FLOT2 (Flotillin) in Macaca fascicularis

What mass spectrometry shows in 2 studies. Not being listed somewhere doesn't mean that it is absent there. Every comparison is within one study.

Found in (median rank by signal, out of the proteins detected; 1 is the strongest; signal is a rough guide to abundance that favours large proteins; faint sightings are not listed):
• spinal cord	no. 790 of 5200 (1 study)
• cerebral cortex	no. 1300 of 5300 (1 study)

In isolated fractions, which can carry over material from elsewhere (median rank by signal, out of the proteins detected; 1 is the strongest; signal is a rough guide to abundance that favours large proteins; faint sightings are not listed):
• cerebral cortex, synaptosomes	no. 660 of 7900 (1 study)